== Plasmodium falciparum PF3D7_1473700 (Nucleoporin NUP116/NSP116, putative) ==

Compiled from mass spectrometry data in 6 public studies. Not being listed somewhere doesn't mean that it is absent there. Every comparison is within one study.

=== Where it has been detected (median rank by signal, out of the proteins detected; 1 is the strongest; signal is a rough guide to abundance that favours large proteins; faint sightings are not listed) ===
• gametocytes | #71 of 4300 (1 study)
• cultured cells | #420 of 3800 (2 studies, 240 to 600)
• cultured cells (Plasmodium falciparum with Homo sapiens) | #610 of 2500 (1 study)
• asexual blood stage (Plasmodium falciparum with Homo sapiens) | #1700 of 5900 (1 study)
• stage V gametocytes | #1600 of 2300 (1 study)

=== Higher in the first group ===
• Plasmodium falciparum parasites in cultured human red blood cells, whole cell lysate; GID1 knockout vs wild type: 1.7× (n=5)
• Plasmodium falciparum parasites in cultured human red blood cells, whole cell lysate; GID2 knockout vs wild type: 2.3× (n=5)

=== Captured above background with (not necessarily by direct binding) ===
• GFP-trap pull-downs from nuclear extract of mixed-stage asexual Plasmodium falciparum 3D7 parasites; PHD2-GFP pull-down vs control beads: 6.1× (n=4)
• GFP-trap pull-downs from nuclear extract of mixed-stage asexual Plasmodium falciparum 3D7 parasites; BDP1-GFP pull-down vs control beads: 4.6× (n=4)
• GFP-trap pull-downs from nuclear extract of mixed-stage asexual Plasmodium falciparum 3D7 parasites; PF3D7_0306100-GFP pull-down vs control beads: 5.6× (n=4)
• GFP-trap pull-downs from nuclear extract of mixed-stage asexual Plasmodium falciparum 3D7 parasites; PF3D7_1225200-GFP pull-down vs control beads: 3.4× (n=4)